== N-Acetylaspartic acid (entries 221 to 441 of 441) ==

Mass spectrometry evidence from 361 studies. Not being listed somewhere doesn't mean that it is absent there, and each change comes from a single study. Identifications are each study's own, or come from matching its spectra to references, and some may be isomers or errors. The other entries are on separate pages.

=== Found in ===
* embryonic cerebrospinal fluid (Mus musculus) — 1 study
* colon mucosa (Mus musculus) — 1 study
* extraocular muscle (Mus musculus) — 1 study
* microglia (Mus musculus) — 1 study
* stomach contents (Mus musculus) — 1 study
* mid small intestine contents (Mus musculus) — 1 study
* distal small intestine contents (Mus musculus) — 1 study
* amygdala (Mus musculus) — 1 study
* feces (Mus musculus with Limosilactobacillus reuteri) — 1 study
* bronchoalveolar lavage fluid (Mus musculus) — 1 study
* Pfa1 cells (Mus musculus) — 1 study
* extensor digitorum longus muscle (Mus musculus) — 1 study
* lung tumor-derived cell lines (Mus musculus) — 1 study
* 3T3-L1 cells (Mus musculus) — 1 study
* astrocytes (Mus musculus) — 1 study
* small cell lung cancer cells (Mus musculus) — 1 study
* T cells (Mus musculus) — 1 study
* colon (Mus musculus) — 1 study
* edible part (Ocimum basilicum) — 1 study
* edible part (Olea europaea) — 1 study
* skeletal muscle (Oryctolagus cuniculus) — 1 study
* rumen fluid (Ovis aries) — 1 study
* cultured cells (Plasmodium falciparum) — 1 study
* infected red blood cells (Plasmodium falciparum) — 1 study
* fruit (Prunus armeniaca) — 1 study
* duodenum (Rattus norvegicus) — 1 study
* ileum (Rattus norvegicus) — 1 study
* placenta (Rattus norvegicus) — 1 study
* amniotic fluid (Rattus norvegicus) — 1 study
* H9c2 cells (Rattus norvegicus) — 1 study
* esophageal epithelium (Rattus norvegicus) — 1 study
* cortex (Rattus norvegicus) — 1 study
* gastrocnemius muscle (Rattus norvegicus) — 1 study
* skeletal muscle (vastus lateralis) (Rattus norvegicus) — 1 study
* heart (Rattus norvegicus) — 1 study
* adrenal gland (Rattus norvegicus) — 1 study
* colon (Rattus norvegicus) — 1 study
* spleen (Rattus norvegicus) — 1 study
* ovary (Rattus norvegicus) — 1 study
* small intestine (Rattus norvegicus) — 1 study
* brown adipose tissue (Rattus norvegicus) — 1 study
* white adipose tissue (Rattus norvegicus) — 1 study
* vena cava (Rattus norvegicus) — 1 study
* cerebrospinal fluid (Rattus norvegicus) — 1 study
* blood serum (Rattus norvegicus) — 1 study
* cerebral cortex (Rattus norvegicus) — 1 study
* right atrium (Rattus norvegicus) — 1 study
* INS-1 832/13 cells (Rattus norvegicus) — 1 study
* cultured cells (Saccharomyces cerevisiae) — 1 study
* blood plasma (Sorex araneus) — 1 study
* edible part (Spinacia oleracea) — 1 study
* cultured cells (Staphylococcus aureus) — 1 study
* cultured cells (Streptococcus gordonii) — 1 study
* cultured cells (Streptococcus mutans) — 1 study
* cultured cells (Streptococcus oralis) — 1 study
* feces (Sus scrofa) — 1 study
* feces (Sus scrofa with Escherichia coli) — 1 study
* jejunum (Sus scrofa) — 1 study
* cultured cells (Toxoplasma gondii) — 1 study
* tachyzoites (Toxoplasma gondii) — 1 study
* flag leaf (Triticum aestivum) — 1 study
* tadpole (Xenopus tropicalis) — 1 study
* whole tadpole (Xenopus tropicalis) — 1 study
* gut (microbial community with Mus musculus) — 1 study
* small intestine contents (microbial community with Mus musculus) — 1 study
* cecal contents (microbial community with Mus musculus) — 1 study
* dental plaque (microbial community with Homo sapiens) — 1 study
* feces (microbial community with Mus musculus) — 1 study
* feces (microbial community with Canis lupus familiaris) — 1 study
* cultured cells (microbial community) — 1 study

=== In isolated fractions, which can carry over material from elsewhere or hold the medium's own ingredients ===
* cultured cells, culture medium (Escherichia coli) — 2 studies
* cultured cells, culture medium (Acutalibacter muris) — 1 study
* cultured cells, culture medium (Bacteroides caecimuris) — 1 study
* cultured cells, culture medium (Bifidobacterium animalis) — 1 study
* cultured cells, culture medium (Blautia coccoides) — 1 study
* cultured cells, culture medium (Clostridium innocuum) — 1 study
* cultured cells, culture medium (Enterocloster clostridioformis) — 1 study
* cultured cells, culture medium (Enterococcus faecalis) — 1 study
* cultured cells, ethyl acetate extract of culture broth (Escherichia coli) — 1 study
* cultured cells, culture medium (Flavonifractor plautii) — 1 study
* BeWo cells, culture medium (Homo sapiens) — 1 study
* breast milk, fat fraction (Homo sapiens) — 1 study
* breast milk, skim fraction (Homo sapiens) — 1 study
* HT-29 cells, culture medium (Homo sapiens) — 1 study
* Caco-2 cells, culture medium (Homo sapiens) — 1 study
* CAR-T cells, culture medium (Homo sapiens) — 1 study
* lymphoblastoid cell lines, culture medium (Homo sapiens) — 1 study
* cultured cells, culture medium (Limosilactobacillus reuteri) — 1 study
* heart interstitial fluid, interstitial fluid (Mus musculus) — 1 study
* kidney interstitial fluid, interstitial fluid (Mus musculus) — 1 study
* liver interstitial fluid, interstitial fluid (Mus musculus) — 1 study
* lung interstitial fluid, interstitial fluid (Mus musculus) — 1 study
* mesenchymal stem cells, cytosol (Mus musculus) — 1 study
* mesenchymal stem cells, mitochondria (Mus musculus) — 1 study
* culture medium (Mus musculus) — 1 study
* brain, tissue homogenate supernatant (Mus musculus with Staphylococcus aureus) — 1 study
* cultured cells, culture medium (Veillonella parvula) — 1 study

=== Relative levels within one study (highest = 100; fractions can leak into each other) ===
* Mus musculus: olfactory bulb 100, cerebral cortex 61, cerebellum 48, basal ganglia 47, down to pons 24
* Mus musculus: lung 100, heart 98, kidney 59, liver 25
* Mus musculus: heart interstitial fluid interstitial fluid 100, lung interstitial fluid interstitial fluid 61, liver interstitial fluid interstitial fluid 15, kidney interstitial fluid interstitial fluid 13
* Homo sapiens: HK-2 cells 100, 786-O cells 10, 786-M2A cells 2, 786-M1A cells 2

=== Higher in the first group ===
* serum of adult male C57BL/6J mice | ozone vs air exposure, both on normal drinking water | 1.6-fold (n=8)
* cecal content of cefoperazone-treated adult C57BL/6 mice | 24 h after C. difficile challenge vs before challenge | 4.2-fold (n=7)
* cecal content of cefoperazone-treated adult C57BL/6 mice | 30 h after C. difficile challenge vs before challenge | 2.4-fold (n=7)
* cecal contents of adult male Swiss Webster mice | conventional microbiota vs germ-free | 35-fold (n=3)
* cecal contents of adult male Swiss Webster mice | Clostridium sporogenes mono-colonization vs germ-free | 8.4-fold (n=4)
* cecum content of 12-week-old mice | simplified microbiota colonization vs germ-free | 8.5-fold (n=8)
* cecum content of 12-week-old mice | SPF microbiota colonization vs germ-free | 11-fold (n=7)
* cecal contents of mice | 36 °C vs 22 °C ambient temperature for 7 days | 1.5-fold (n=10)
* cerebrospinal fluid of young adult volunteers | 60 min after 90-min endurance run vs before run | 1.6-fold (n=19)
* human cultured cells stably transduced with lentivirus | Noxa knockdown vs control lentivirus | 2-fold (n=3)
* culture supernatant of Lactobacillus reuteri grown anaerobically in modified BHI broth vs uninoculated modified BHI broth processed like culture supernatants | Limosilactobacillus reuteri culture vs uninoculated medium | 16-fold (n=4)
* culture supernatant of Enterococcus faecalis grown anaerobically in modified BHI broth vs uninoculated modified BHI broth processed like culture supernatants | Enterococcus faecalis culture vs uninoculated medium | 2.2-fold (n=4)
* culture supernatant of Blautia coccoides grown anaerobically in modified BHI broth vs uninoculated modified BHI broth processed like culture supernatants | Blautia coccoides culture vs uninoculated medium | 4.2-fold (n=4)
* Tumor Interstitial Fluid Medium (TIFM) for culturing mouse pancreatic ductal adenocarcinoma cells | spent medium after 24 h with cells vs unspent medium, in TIFM | 1.8-fold (n=6)
* feces of germ-free C57BL/6 mice | Clostridia consortium colonization vs germ-free | 13-fold (n=4)
* feces of adult male Swiss Webster mice | conventional microbiota vs germ-free | 46-fold (n=3)
* feces of adult male Swiss Webster mice | Clostridium sporogenes mono-colonization vs germ-free | 22-fold (n=4)
* feces of infants and young children | age 2 months vs birth | 1.6-fold (n=40)
* feces of female C57BL/6J mice bearing subcutaneous tumors | high-cellulose purified diet vs low-fiber purified diet, both with anti-PD-1 | 2.6-fold (n=6)
* feces of female C57BL/6J mice bearing subcutaneous tumors | high-cellulose purified diet with 1.9% inulin vs low-fiber purified diet, both with anti-PD-1 | 2.4-fold (n=6)
* feces of female C57BL/6J mice bearing subcutaneous tumors | high-cellulose purified diet with 8% inulin vs low-fiber purified diet, both with anti-PD-1 | 1.7-fold (n=6)
* feces of adult male C57BL/6 mice | Altered Schaedler flora colonization vs germ-free | 8-fold (n=6)
* feces of adult male C57BL/6 mice | specific pathogen free microbiota vs germ-free | 90-fold (n=6)
* intestine of adult zebrafish | antimicrobials vs untreated control | 2.3-fold (n=8)
* human iPSC-derived forebrain excitatory neurons after 4 weeks of maturation | fragile X syndrome vs isogenic control | 1.8-fold (n=3)
* human K562 cells cultured in RPMI | 100 nM folic acid vs 2,000 nM folic acid (6 days) | 2.4-fold (n=4)
* human K562 cells | SHIN1 (1.25 uM, 48 h) vs vehicle, both in 2000 nM folic acid | 1.6-fold (n=3)
* human K562 cells | 100 nM folic acid for 4 days vs 2,000 nM folic acid | 2.5-fold (n=4)
* human K562 cells | 100 nM folic acid for 8 days vs 2,000 nM folic acid | 3.7-fold (n=3)
* kidney cortex of adult male C57BL/6 mice | TRACK transgenic vs wild type, both on regular chow | 1.9-fold (n=4)
* liver of adult male C57BL/6J mice | CDAHFD for 1 week vs standard chow diet | 5.5-fold (n=6)
* liver of adult male C57BL/6J mice | CDAHFD for 4 weeks vs standard chow diet | 10-fold (n=6)
* liver of adult male C57BL/6J mice | CDAHFD for 8 weeks vs standard chow diet | 16-fold (n=6)
* liver of adult male C57BL/6J mice | CDAHFD for 12 weeks vs standard chow diet | 16-fold (n=6)
* liver of adult female BALB/c mice | 4T1 breast cancer (14 days) vs sham, in wild type | 3.2-fold (n=5)
* liver of adult female BALB/c mice | 4T1 breast cancer (14 days) vs sham, in Nnmt knockout | 5.6-fold (n=5)
* liver of adult male C57BL/6J mice | CSF1-Fc vs saline, both fed | 6.3-fold (n=4)
* liver of adult male C57BL/6J mice | CSF1-Fc vs saline, both after 24 h fast | 18-fold (n=4)
* liver of female C57BL/6NCrl mice | 24-month-old vs 3-month-old | 2.2-fold (n=7)
* liver of male C57BL/6NCrl mice | 24-month-old vs 3-month-old | 1.8-fold (n=7)
* lungs of adult female C57BL/6 mice | hyperoxia (>95% O2) vs room air, saline-treated | 2.1-fold (n=3)
* human OVCAR-5 cells | carboplatin-resistant vs parental | 2.7-fold (n=3)
* periprosthetic tissue homogenate supernatant from C57BL/6J mice with S. aureus prosthetic joint infection | day 14 vs day 3 post-infection | 6.2-fold (n=5)
* small cell lung cancer cells derived from Rb1/Trp53 floxed (RP) mouse tumours | ASCL1-high neuroendocrine floaters vs ASCL1-low non-neuroendocrine stickers | 2.9-fold (n=10)
* Toxoplasma gondii tachyzoites grown in human myotube cultures and filter-purified | sodium fluoroacetate (500 µM, 3 d) vs solvent control | 2.7-fold (n=3)
* urine of adult male Swiss Webster mice | conventional microbiota vs germ-free | 1.8-fold (n=3)
* urine of patients with lung cancer | last week before death vs more than 12 weeks before death | 1.6-fold (n=25)
* uterine fluid of Holstein dairy cows | cows with metritis vs matched cows without metritis, on the day of metritis diagnosis | 2.6-fold (n=52)

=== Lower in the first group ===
* human 143B osteosarcoma cells | antimycin and myxothiazol (24 h) vs ethanol vehicle, in wild-type cells | 3.8-fold (n=3)
* human 143B osteosarcoma cells | antimycin and myxothiazol (24 h) vs ethanol vehicle, in ScURA-expressing cells | 1.9-fold (n=3)
* mouse 3T3-L1 cells | day 7 of differentiation vs day 0, control siRNA | 3.6-fold (n=3)
* human 786-M1A clear cell renal carcinoma metastatic cells cultured in Plasmax with 2.5% FBS vs human HK2 renal proximal tubule epithelial cells cultured in Plasmax with 2.5% FBS | 786-M1A ccRCC cells vs HK2 renal epithelial cells | 40-fold (n=12)
* conditioned culture medium of human 786-M1A renal carcinoma cells vs conditioned culture medium of human HK2 kidney epithelial cells | 786-M1A metastatic renal carcinoma cells vs HK2 kidney epithelial cells | 23-fold (n=5)
* human 786-M2A clear cell renal carcinoma metastatic cells cultured in Plasmax with 2.5% FBS vs human HK2 renal proximal tubule epithelial cells cultured in Plasmax with 2.5% FBS | 786-M2A ccRCC cells vs HK2 renal epithelial cells | 35-fold (n=12)
* human 786-O clear cell renal carcinoma cells cultured in Plasmax with 2.5% FBS vs human HK2 renal proximal tubule epithelial cells cultured in Plasmax with 2.5% FBS | 786-O ccRCC cells vs HK2 renal epithelial cells | 7-fold (n=12)
* conditioned culture medium of human 786-O renal carcinoma cells vs conditioned culture medium of human HK2 kidney epithelial cells | 786-O renal carcinoma cells vs HK2 kidney epithelial cells | 14-fold (n=5)
* blood plasma of male C57BL/6 mice | high-fat diet for 10 weeks vs chow diet, both in adult mice | 2.6-fold (n=10)
* serum of pet dogs | diabetic vs healthy | 1.6-fold (n=12)
* serum of pet dogs | diabetic vs healthy, both fasted | 1.5-fold (n=9)
* serum of patients tested for SARS-CoV-2 | severe COVID-19 vs SARS-CoV-2 negative | 1.6-fold (n=15)
* bone marrow-derived macrophages from mice | LPS + IFN-gamma (18 h) vs untreated, in Hif1a knockout cells | 1.6-fold (n=4)
* mouse bone marrow-derived macrophages | LPS (24 h) vs untreated, in wild type | 2.9-fold (n=5)
* mouse bone marrow-derived macrophages | LPS (24 h) vs untreated, in Nos2 knockout | 2-fold (n=5)
* bone marrow-derived macrophages from C57BL/6J mice | IL-4 (20 ng/ml, 16 h) vs untreated, in wild-type | 2.3-fold (n=4)
* bronchoalveolar lavage fluid of adult male C57BL/6 mice | bleomycin (1 week) vs saline | 3.3-fold (n=6)
* cecal contents of adult C57BL/6 mice | streptomycin treatment vs untreated | 4-fold (n=4)
* cecal contents of gnotobiotic Swiss Webster mice colonized with B. thetaiotaomicron, C. sporogenes and E. coli | wild-type C. difficile R20291 infection vs uninfected | 11-fold (n=4)
* cecal contents of gnotobiotic Swiss Webster mice colonized with B. thetaiotaomicron, C. sporogenes and E. coli | wild-type vs toxin-deficient C. difficile R20291 infection | 5.6-fold (n=5)
* luminal contents of the cecum of C57BL/6 mice | amoxicillin vs vehicle | 15-fold (n=6)
* cecal contents of BALB/c mice colonized with a 14-member synthetic human gut microbiota | fiber-rich vs fiber-free diet, both colonized with 14SM | 3.6-fold (n=4)
* luminal contents of the colon of C57BL/6 mice | amoxicillin vs vehicle | 14-fold (n=5)
* Salmonella enterica cells grown in M9 minimal medium | ridA knockout vs wild type | 2-fold (n=6)
* Streptococcus gordonii DL1 cells grown in chemically defined medium with 0.2% glucose | 5% D-tagatose vs no D-tagatose, both with 0.2% glucose | 3-fold (n=4)
* culture supernatant of Turicimonas muris grown anaerobically in modified BHI broth vs uninoculated modified BHI broth processed like culture supernatants | Turicimonas muris culture vs uninoculated medium | 6.9-fold (n=4)
* Escherichia coli BW25113 cells grown in MOPS rich medium vs Escherichia coli BW25113 cells grown in MOPS minimal medium with glucose | MOPS rich medium vs MOPS minimal medium, growth stages pooled | 30-fold (n=12)
* anaerobic liquid cultures of Fusobacterium nucleatum (cells and medium) | 48 h vs 6 h of growth in CHG medium | 2-fold (n=3)
* anaerobic liquid cultures of Fusobacterium nucleatum (cells and medium) | 48 h vs 6 h of growth in Mega medium | 8.1-fold (n=3)
* luminal contents of the distal small intestine of C57BL/6 mice | amoxicillin vs vehicle | 2.9-fold (n=6)
* feces of germ-free C57BL/6 mice | Escherichia coli colonization vs germ-free | 2.5-fold (n=3)
* feces of healthy adult domestic shorthair cats | clindamycin with placebo (days 26-28) vs baseline | 4-fold (n=8)
* feces of healthy adult domestic shorthair cats | clindamycin with synbiotic (days 26-28) vs baseline | 6.1-fold (n=8)
* feces of healthy adult domestic shorthair research cats | clindamycin with placebo (end of 21-day treatment) vs baseline | 7.4-fold (n=4)
* feces of infants and young children | age 24 months vs birth | 7.5-fold (n=40)
* human feces | colorectal cancer vs healthy controls | 3.5-fold (n=30)
* feces of dogs with drug-resistant idiopathic epilepsy | medium chain triglyceride diet for 3 months vs baseline | 3.6-fold (n=16)
* feces of dogs with drug-resistant idiopathic epilepsy | medium chain triglyceride diet vs placebo diet, both for 3 months | 3.4-fold (n=16)
* mouse Fh1-/- kidney-derived cell clones CL1 and CL19 vs mouse Fh1fl/fl kidney-derived cells | Fh1 knockout vs Fh1fl/fl, both with non-targeting siRNA | 4-fold (n=5)
* flag leaves of stay-green bread wheat genotype | high temperature vs control temperature, 7 days | 1.7-fold (n=6)
* human HCT-116 colorectal cancer cells | paclitaxel (24 h) vs untreated | 1.8-fold (n=4)
* heads of adult Drosophila melanogaster | glial Ak1 knockdown vs control | 8.2-fold (n=3)
* heads of adult Drosophila melanogaster | glial Ak1 knockdown vs no knockdown, both with neuronal alpha-synuclein | 2.6-fold (n=3)
* heart tissue of mice | CHCHD10 S55L mutant vs wild type at 125 days | 2.5-fold (n=6)
* heart tissue of mice | CHCHD10 S55L mutant vs wild type at 225 days | 2.1-fold (n=5)
* heart of symptomatic mice | CHCHD10 S59L/+ knock-in vs wild type | 1.9-fold (n=12)
* human HEK293T cells | Flag-hSPAR overexpression vs empty vector | 1.5-fold (n=3)
* human HEK293T cells | SDHB knockout vs wild type | 11-fold (n=6)
* human HEK293T cells | UQCRC1 knockout vs wild type | 9.5-fold (n=6)
* intestinal epithelial cells from the proximal small intestine of adult Dars2 fl/fl mice | Dars2 knockout vs control, both Dars2 fl/fl mice given tamoxifen | 3.8-fold (n=8)
* Fh1 floxed mouse kidney epithelial cells expressing Cas9 | Fh1 knockout vs Fh1 floxed, both with Cas9 only | 34-fold (n=3)
* Fh1 floxed mouse kidney epithelial cells expressing Cas9 | Fh1 knockout vs Fh1 floxed, both with Cas9 only | 13-fold (n=3)
* L1 larvae of Caenorhabditis elegans | starvation (4 h) vs feeding (4 h), both empty vector RNAi | 2.3-fold (n=3)
* lung tissue of adult male C57BL/6J mice | ozone vs air, both on control water | 1.6-fold (n=8)
* lungs of adult female C3H/HeN mice | hyperoxia (>95% O2) vs room air, saline-treated | 1.9-fold (n=3)
* resected lung tumours from patients with lung cancer | squamous cell carcinoma vs adenocarcinoma | 1.6-fold (n=16)
* human MDA-MB-231 breast cancer cells | hSPAR overexpression vs empty vector | 1.7-fold (n=3)
* human MDA-MB-231 breast cancer cells | hSPAR-C overexpression vs empty vector | 1.6-fold (n=3)
* human MDA-MB-468 breast cancer cells | homocysteine medium (12 h) vs methionine medium | 1.6-fold (n=4)
* human MiaPaCa-2 pancreatic cancer cells | adaptation to 25 uM cystine for 4 weeks vs control | 1.9-fold (n=3)
* FACS-sorted prominin-1-positive proximal tubule cells from kidneys of newborn (P0) mice | rapamycin vs untreated, in Tsc1 knockout | 3.2-fold (n=3)
* lower small intestine contents of adult C57BL/6 mice | streptomycin treatment vs untreated | 4.1-fold (n=4)
* son bulbs of field-grown Corydalis yanhusuo | maturity period vs expansion period | 2-fold (n=3)
* luminal contents of the stomach of C57BL/6 mice | amoxicillin vs vehicle | 3.1-fold (n=6)
* whole stage 41 Xenopus tropicalis tadpoles | human IMPDH2 S160del overexpression vs uninjected | 2-fold (n=5)
* whole stage 41 Xenopus tropicalis tadpoles | human IMPDH2 S160del vs wild-type human IMPDH2 overexpression | 1.9-fold (n=5)

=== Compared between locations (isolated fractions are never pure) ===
* Mus musculus tissue homogenate supernatant | galea vs brain, day 3 post-infection | 36-fold lower (n=5)
* Mus musculus | kidney vs heart | 2.3-fold lower (n=8)
* Mus musculus interstitial fluid | kidney vs heart interstitial fluid | 9.4-fold lower (n=8)
* Mus musculus | liver vs heart | 4.7-fold lower (n=8)
* Mus musculus interstitial fluid | liver vs heart interstitial fluid | 7.6-fold lower (n=8)
* brain regions of 92-week-old wild-type C57BL/6N mice | olfactory bulb vs cerebral cortex | 1.5-fold higher (n=15)